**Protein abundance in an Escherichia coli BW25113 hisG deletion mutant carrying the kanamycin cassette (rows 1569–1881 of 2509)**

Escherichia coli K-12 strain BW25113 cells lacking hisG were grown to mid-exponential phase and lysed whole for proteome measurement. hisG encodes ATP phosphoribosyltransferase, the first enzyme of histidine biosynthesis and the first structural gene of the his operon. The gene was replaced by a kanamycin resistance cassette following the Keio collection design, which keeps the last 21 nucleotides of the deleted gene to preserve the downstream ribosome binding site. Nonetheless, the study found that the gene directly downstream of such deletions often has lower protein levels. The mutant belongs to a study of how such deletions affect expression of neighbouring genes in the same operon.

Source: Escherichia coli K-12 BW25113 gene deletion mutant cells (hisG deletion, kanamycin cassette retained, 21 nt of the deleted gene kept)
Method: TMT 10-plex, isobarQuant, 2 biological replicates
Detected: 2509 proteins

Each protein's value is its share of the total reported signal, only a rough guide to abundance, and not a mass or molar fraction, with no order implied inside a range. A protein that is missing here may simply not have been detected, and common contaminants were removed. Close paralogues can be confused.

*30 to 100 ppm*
gene	accession	protein
acpS	P24224	Holo-[acyl-carrier-protein] synthase
adiY	P33234	HTH-type transcriptional regulator AdiY
allE	P75713	(S)-ureidoglycine aminohydrolase
ampD	P13016	1,6-anhydro-N-acetylmuramyl-L-alanine amidase AmpD
ampE	P0AE14	Protein AmpE
amyA	P26612	Cytoplasmic alpha-amylase
araC	P0A9E0	Arabinose operon regulatory protein
argB	P0A6C8	Acetylglutamate kinase
artP	P0AAF6	Arginine transport ATP-binding protein ArtP
asnC	P0ACI6	Regulatory protein AsnC
basR	P30843	Transcriptional regulatory protein BasR
bcsB	P37652	Cyclic di-GMP-binding protein
bcsE	P37657	Cyclic di-GMP binding protein BcsE
bcsZ	P37651	Endoglucanase
bdcR	P39334	HTH-type transcriptional repressor BdcR
bioH	P13001	Pimeloyl-[acyl-carrier protein] methyl ester esterase
btsS	P0AD14	Sensor histidine kinase BtsS
chbB	P69795	PTS system N,N'-diacetylchitobiose-specific EIIB component
chiA	P13656	Probable bifunctional chitinase/lysozyme
chrR	P0AGE6	Quinone reductase
cmoM	P36566	tRNA 5-carboxymethoxyuridine methyltransferase
cnu	P64467	OriC-binding nucleoid-associated protein
cobB	P75960	NAD-dependent protein deacylase
creB	P08368	Transcriptional regulatory protein CreB
csiE	P54901	Stationary phase-inducible protein CsiE
cspB	P36995	Cold shock-like protein CspB
csqR	P32144	HTH-type transcriptional repressor CsqR
cysH	P17854	Phosphoadenosine 5'-phosphosulfate reductase
cysZ	P0A6J3	Sulfate transporter CysZ
dcuR	P0AD01	Transcriptional regulatory protein DcuR
dcuS	P0AEC8	Sensor histidine kinase DcuS
decR	P0ACJ5	DNA-binding transcriptional activator DecR
dedA	P0ABP6	Protein DedA
dgcI	P75801	Probable diguanylate cyclase DgcI
dgcJ	P76237	Probable diguanylate cyclase DgcJ
dgt	P15723	Deoxyguanosinetriphosphate triphosphohydrolase
dinG	P27296	ATP-dependent DNA helicase DinG
dkgB	P30863	Methylglyoxal reductase DkgB
dmsD	P69853	Tat proofreading chaperone DmsD
dppF	P37313	Dipeptide transport ATP-binding protein DppF
dsbD	P36655	Thiol:disulfide interchange protein DsbD
dtpA	P77304	Dipeptide and tripeptide permease A
dusB	P0ABT5	tRNA-dihydrouridine synthase B
dusC	P33371	tRNA-dihydrouridine(16) synthase
ebgA	P06864	Evolved beta-galactosidase subunit alpha
ebgR	P06846	HTH-type transcriptional regulator EbgR
efeB	P31545	Deferrochelatase
elaA	P0AEH3	Protein ElaA
elaB	P0AEH5	Protein ElaB
emtA	P0C960	Endo-type membrane-bound lytic murein transglycosylase A
entA	P15047	2,3-dihydro-2,3-dihydroxybenzoate dehydrogenase
erfK	P39176	Probable L,D-transpeptidase ErfK/SrfK
exbB	P0ABU7	Biopolymer transport protein ExbB
exoX	P0AEK0	Exodeoxyribonuclease 10
fadA	P21151	3-ketoacyl-CoA thiolase FadA
fadJ	P77399	Fatty acid oxidation complex subunit alpha
fetA	P77279	Probable iron export ATP-binding protein FetA
fhuC	P07821	Iron(3+)-hydroxamate import ATP-binding protein FhuC
fimB	P0ADH5	Type 1 fimbriae regulatory protein FimB
fldB	P0ABY4	Flavodoxin 2
flgE	P75937	Flagellar hook protein FlgE
fliA	P0AEM6	RNA polymerase sigma factor FliA
fliF	P25798	Flagellar M-ring protein
fliG	P0ABZ1	Flagellar motor switch protein FliG
fliI	P52612	Flagellum-specific ATP synthase
fliM	P06974	Flagellar motor switch protein FliM
focA	P0AC23	Formate channel FocA
frlB	P0AC00	Fructoselysine 6-phosphate deglycase
ftnB	P0A9A2	Bacterial non-heme ferritin-like protein
ftsL	P0AEN4	Cell division protein FtsL
fucR	P0ACK8	L-fucose operon activator
fucU	P0AEN8	L-fucose mutarotase
gadB	P69910	Glutamate decarboxylase beta
garK	P23524	Glycerate 2-kinase
ggaR	P0ACM5	HTH-type transcriptional regulator GgaR
glcC	P0ACL5	Glc operon transcriptional activator
glcG	P0AEQ1	Protein GlcG
glnP	P0AEQ6	Glutamine transport system permease protein GlnP
gloB	P0AC84	Hydroxyacylglutathione hydrolase GloB
glrR	P0AFU4	Transcriptional regulatory protein GlrR
gltP	P21345	Proton/glutamate-aspartate symporter
gluQ	P27305	Glutamyl-Q tRNA(Asp) synthetase
greB	P30128	Transcription elongation factor GreB
guaD	P76641	Guanine deaminase
hcr	P75824	NADH oxidoreductase HCR
hdeA	P0AES9	Acid stress chaperone HdeA
hdeD	P0AET5	Protein HdeD
hemD	P09126	Uroporphyrinogen-III synthase
hemH	P23871	Ferrochelatase
hha	P0ACE3	Hemolysin expression-modulating protein Hha
hipA	P23874	Serine/threonine-protein kinase toxin HipA
holB	P28631	DNA polymerase III subunit delta'
hprR	P76340	Transcriptional regulatory protein HprR
hscB	P0A6L9	Co-chaperone protein HscB
htpX	P23894	Protease HtpX
hxpA	P77625	Hexitol phosphatase A
hybD	P37182	Hydrogenase 2 maturation protease
hypD	P24192	Hydrogenase maturation factor HypD
iaaA	P37595	Isoaspartyl peptidase
iclR	P16528	Transcriptional repressor IclR
ilvI	P00893	Acetolactate synthase isozyme 3 large subunit
insG	P03835	Transposase InsG for insertion sequence element IS4
ispB	P0AD57	Octaprenyl diphosphate synthase
ispD	Q46893	2-C-methyl-D-erythritol 4-phosphate cytidylyltransferase
ivy	P0AD59	Inhibitor of vertebrate lysozyme
kup	P63183	Low affinity potassium transport system protein Kup
lacI	P03023	Lactose operon repressor
lapB	P0AB58	Lipopolysaccharide assembly protein B
lasT	P37005	Uncharacterized tRNA/rRNA methyltransferase LasT
leuB	P30125	3-isopropylmalate dehydrogenase
leuC	P0A6A6	3-isopropylmalate dehydratase large subunit
livJ	P0AD96	Leu/Ile/Val-binding protein
lolE	P75958	Lipoprotein-releasing system transmembrane protein LolE
lpxH	P43341	UDP-2,3-diacylglucosamine hydrolase
lpxK	P27300	Tetraacyldisaccharide 4'-kinase
lpxT	P76445	Lipid A 1-diphosphate synthase
lysA	P00861	Diaminopimelate decarboxylase
maa	P77791	Maltose O-acetyltransferase
macB	P75831	Macrolide export ATP-binding/permease protein MacB
malG	P68183	Maltose/maltodextrin transport system permease protein MalG
malX	P19642	PTS system maltose-specific EIICB component
matP	P0A8N0	Macrodomain Ter protein
melA	P06720	Alpha-galactosidase
melR	P0ACH8	Melibiose operon regulatory protein
mepA	P0C0T5	Penicillin-insensitive murein endopeptidase
mepH	P76190	Murein DD-endopeptidase MepH
mepM	P0AFS9	Murein DD-endopeptidase MepM
metB	P00935	Cystathionine gamma-synthase
metI	P31547	D-methionine transport system permease protein MetI
mglC	P23200	Galactose/methyl galactoside import permease protein MglC
mlc	P50456	DNA-binding transcriptional repressor Mlc
mmuM	Q47690	Homocysteine S-methyltransferase
mngR	P13669	Mannosyl-D-glycerate transport/metabolism system repressor MngR
moaD	P30748	Molybdopterin synthase sulfur carrier subunit
modC	P09833	Molybdenum import ATP-binding protein ModC
modF	P31060	ABC transporter ATP-binding protein ModF
mraY	P0A6W3	Phospho-N-acetylmuramoyl-pentapeptide-transferase
mrdB	P0ABG7	Peptidoglycan glycosyltransferase MrdB
mscS	P0C0S1	Small-conductance mechanosensitive channel
murI	P22634	Glutamate racemase
mutT	P08337	8-oxo-dGTP diphosphatase
mutY	P17802	Adenine DNA glycosylase
nadK	P0A7B3	NAD kinase
narK	P10903	Nitrate/nitrite antiporter NarK
nfi	P68739	Endonuclease V
nhaB	P0AFA7	Na(+)/H(+) antiporter NhaB
nhaR	P0A9G2	Transcriptional activator protein NhaR
nlpC	P23898	Probable endopeptidase NlpC
nlpI	P0AFB1	Lipoprotein NlpI
nnr	P31806	Bifunctional NAD(P)H-hydrate repair enzyme Nnr
norR	P37013	Anaerobic nitric oxide reductase transcription regulator NorR
nrfC	P0AAK7	Protein NrfC
nudJ	P0AEI6	Phosphatase NudJ
nuoH	P0AFD4	NADH-quinone oxidoreductase subunit H
opgE	P75785	Phosphoethanolamine transferase OpgE
oppB	P0AFH2	Oligopeptide transport system permease protein OppB
paaK	P76085	Phenylacetate-coenzyme A ligase
paaX	P76086	Transcriptional repressor PaaX
paaY	P77181	Phenylacetic acid degradation protein PaaY
pabA	P00903	Aminodeoxychorismate synthase component 2
pabB	P05041	Aminodeoxychorismate synthase component 1
panZ	P37613	PanD regulatory factor
patD	P77674	Gamma-aminobutyraldehyde dehydrogenase
pdeA	P23842	Probable cyclic di-GMP phosphodiesterase PdeA
pdxA	P19624	4-hydroxythreonine-4-phosphate dehydrogenase
perM	P0AFI9	Putative permease PerM
pgpC	P0AD42	Phosphatidylglycerophosphatase C
pgsA	P0ABF8	CDP-diacylglycerol--glycerol-3-phosphate 3-phosphatidyltransferase
phoA	P00634	Alkaline phosphatase
phoQ	P23837	Sensor protein PhoQ
plsX	P27247	Phosphate acyltransferase
pmrD	P37590	Signal transduction protein PmrD
potC	P0AFK6	Spermidine/putrescine transport system permease protein PotC
priA	P17888	Replication restart protein PriA
prmC	P0ACC1	Release factor glutamine methyltransferase
proV	P14175	Glycine betaine/proline betaine transport system ATP-binding protein ProV
proX	P0AFM2	Glycine betaine/proline betaine-binding periplasmic protein
pspB	P0AFM9	Phage shock protein B
ptsN	P69829	Nitrogen regulatory protein
purK	P09029	N5-carboxyaminoimidazole ribonucleotide synthase
putP	P07117	Sodium/proline symporter
pyrE	P0A7E3	Orotate phosphoribosyltransferase
qorB	P39315	Quinone oxidoreductase 2
queD	P65870	6-carboxy-5,6,7,8-tetrahydropterin synthase
racR	P76062	DNA-binding transcriptional repressor RacR
rbbA	P37624	Ribosome-associated ATPase
rcnB	P64534	Nickel/cobalt homeostasis protein RcnB
recD	P04993	RecBCD enzyme subunit RecD
recQ	P15043	ATP-dependent DNA helicase RecQ
rimJ	P0A948	[Ribosomal protein uS5]-alanine N-acetyltransferase
rimK	P0C0U4	Ribosomal protein bS6--L-glutamate ligase
rlmC	P75817	23S rRNA (uracil(747)-C(5))-methyltransferase RlmC
rsgA	P39286	Small ribosomal subunit biogenesis GTPase RsgA
rsmD	P0ADX9	Ribosomal RNA small subunit methyltransferase D
rstB	P18392	Sensor protein RstB
rsxG	P77285	Ion-translocating oxidoreductase complex subunit G
ruvC	P0A814	Crossover junction endodeoxyribonuclease RuvC
sbcD	P0AG76	Nuclease SbcCD subunit D
sbmC	P33012	DNA gyrase inhibitor
sdhD	P0AC44	Succinate dehydrogenase hydrophobic membrane anchor subunit
secE	P0AG96	Protein translocase subunit SecE
secG	P0AG99	Protein-export membrane protein SecG
sfsA	P0A823	Sugar fermentation stimulation protein A
sgrR	P33595	HTH-type transcriptional regulator SgrR
surE	P0A840	5'/3'-nucleotidase SurE
tadA	P68398	tRNA-specific adenosine deaminase
tar	P07017	Methyl-accepting chemotaxis protein II
tatD	P27859	3'-5' ssDNA/RNA exonuclease TatD
tcyL	P0AFT2	L-cystine transport system permease protein TcyL
tcyP	P77529	L-cystine transporter TcyP
tdcA	P0ACQ7	HTH-type transcriptional regulator TdcA
treA	P13482	Periplasmic trehalase
trmL	P0AGJ7	tRNA (cytidine(34)-2'-O)-methyltransferase
trpA	P0A877	Tryptophan synthase alpha chain
trxC	P0AGG4	Thioredoxin 2
tusA	P0A890	Sulfur carrier protein TusA
tyrP	P0AAD4	Tyrosine-specific transport system
ubiA	P0AGK1	4-hydroxybenzoate octaprenyltransferase
ubiC	P26602	Chorismate pyruvate-lyase
ubiH	P25534	2-octaprenyl-6-methoxyphenol hydroxylase
ubiT	P64599	Ubiquinone biosynthesis accessory factor UbiT
ubiV	P45475	Ubiquinone biosynthesis protein UbiV
ugpQ	P10908	Glycerophosphodiester phosphodiesterase, cytoplasmic
uhpA	P0AGA6	Transcriptional regulatory protein UhpA
uidA	P05804	Beta-glucuronidase
uspC	P46888	Universal stress protein C
uspD	P0AAB8	Universal stress protein D
uspG	P39177	Universal stress protein UP12
uxaB	P0A6L7	Altronate oxidoreductase
waaB	P27127	Lipopolysaccharide 1,6-galactosyltransferase
xseB	P0A8G9	Exodeoxyribonuclease 7 small subunit
yacL	P0A8E5	UPF0231 protein YacL
yagF	P77596	D-xylonate dehydratase YagF
yagH	P77713	Putative beta-xylosidase
yagU	P0AAA1	Inner membrane protein YagU
yaiI	P0A8D3	UPF0178 protein YaiI
yaiW	P77562	Uncharacterized protein YaiW
yajL	Q46948	Protein/nucleic acid deglycase 3
yajR	P77726	Inner membrane transport protein YajR
ybcH	P37325	Uncharacterized protein YbcH
ybfF	P75736	Esterase YbfF
ybjD	P75828	Uncharacterized protein YbjD
ybjP	P75818	Uncharacterized lipoprotein YbjP
ycaC	P21367	Probable hydrolase YcaC
ycaK	P43340	Uncharacterized NAD(P)H oxidoreductase YcaK
ycbB	P22525	Probable L,D-transpeptidase YcbB
yccJ	P0AB14	Uncharacterized protein YccJ
yceF	P0A729	7-methyl-GTP pyrophosphatase
ycfS	P75954	Probable L,D-transpeptidase YcfS
ycgN	P0A8L5	UPF0260 protein YcgN
yciC	P21365	UPF0259 membrane protein YciC
ydcF	P34209	Protein YdcF
ydcI	P77171	Uncharacterized HTH-type transcriptional regulator YdcI
ydiY	P76206	Uncharacterized protein YdiY
yeaO	P76243	Uncharacterized protein YeaO
yebY	P64506	Uncharacterized protein YebY
yecM	P52007	Protein YecM
yedI	P46125	Inner membrane protein YedI
yeeA	P33011	Inner membrane protein YeeA
yegH	P76389	UPF0053 protein YegH
yehD	P33343	Uncharacterized fimbrial-like protein YehD
yeiE	P0ACR4	Uncharacterized HTH-type transcriptional regulator YeiE
yeiQ	P33029	Uncharacterized oxidoreductase YeiQ
yeiS	P64536	Uncharacterized protein YeiS
yejA	P33913	Uncharacterized protein YejA
yfbR	P76491	5'-deoxynucleotidase YfbR
yfbV	P0A8D9	UPF0208 membrane protein YfbV
yfcE	P67095	Phosphodiesterase YfcE
yfcZ	P0AD33	UPF0381 protein YfcZ
yfgJ	P76575	Uncharacterized protein YfgJ
yfhH	P37767	Uncharacterized HTH-type transcriptional regulator YfhH
yfiC	P31825	tRNA1(Val) (adenine(37)-N6)-methyltransferase
ygaP	P55734	Thiosulfate sulfurtransferase YgaP
ygbI	P52598	Uncharacterized HTH-type transcriptional regulator YgbI
ygiS	Q46863	Probable deoxycholate-binding periplasmic protein YgiS
yhbW	P0ADV5	Luciferase-like monooxygenase
yhdE	P25536	dTTP/UTP pyrophosphatase
yhhM	P37615	Uncharacterized protein YhhM
yiaD	P37665	Probable lipoprotein YiaD
yibA	P0ADK6	Protein YibA
yibQ	P37691	Uncharacterized protein YibQ
yidR	P31455	Uncharacterized protein YidR
yieP	P31475	Uncharacterized HTH-type transcriptional regulator YieP
yigA	P23305	Uncharacterized protein YigA
yigI	P0ADP2	Medium/long-chain acyl-CoA thioesterase YigI
yihX	P0A8Y3	Alpha-D-glucose 1-phosphate phosphatase YihX
yiiQ	P32160	Uncharacterized protein YiiQ
yiiS	P32162	UPF0381 protein YiiS
yjcE	P32703	Uncharacterized Na(+)/H(+) exchanger YjcE
yjgL	P39336	Uncharacterized protein YjgL
yjgM	P39337	Uncharacterized N-acetyltransferase YjgM
yjhG	P39358	D-xylonate dehydratase YjhG
yjjG	P0A8Y1	Pyrimidine 5'-nucleotidase YjjG
yjjJ	P39410	Toxin YjjJ
ylaC	P0AAS0	Inner membrane protein YlaC
ynfE	P77374	Putative dimethyl sulfoxide reductase chain YnfE
ynhG	P76193	Probable L,D-transpeptidase YnhG
ynjB	P76223	Protein YnjB
ypeA	P76539	Acetyltransferase YpeA
yqeA	Q46807	Carbamate kinase-like protein YqeA
yqeF	Q46939	Probable acetyl-CoA acetyltransferase
yqgF	P0A8I1	Putative pre-16S rRNA nuclease
yqhA	P67244	UPF0114 protein YqhA
yqhC	Q46855	HTH-type transcriptional regulator YqhC
yqjE	P64585	Inner membrane protein YqjE
yrbL	P64610	Uncharacterized protein YrbL
ytfB	P39310	Cell division protein YtfB
ytfK	P0ADE2	Uncharacterized protein YtfK
ytfP	P0AE48	Gamma-glutamylcyclotransferase family protein YtfP
zntB	P64423	Zinc transport protein ZntB
zntR	P0ACS5	HTH-type transcriptional regulator ZntR
znuC	P0A9X1	Zinc import ATP-binding protein ZnuC
zraR	P14375	Transcriptional regulatory protein ZraR